Title: TBCC domain-containing protein 1 (At2g42230) in Arabidopsis thaliana [AT2G42230]

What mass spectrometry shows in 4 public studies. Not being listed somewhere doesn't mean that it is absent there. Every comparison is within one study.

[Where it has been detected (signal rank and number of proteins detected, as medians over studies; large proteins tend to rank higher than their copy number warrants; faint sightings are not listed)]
- seed [rank 2800 of 7800 (1 study)]
- seedling [rank 3500 of 6800 (1 study)]
- whole plant [rank 5500 of 8500 (2 studies, 4000 to 7000)]

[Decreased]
- nitrogen starvation vs control with nitrogen, in Arabidopsis thaliana Col-0 plants: 1.6× (n=4)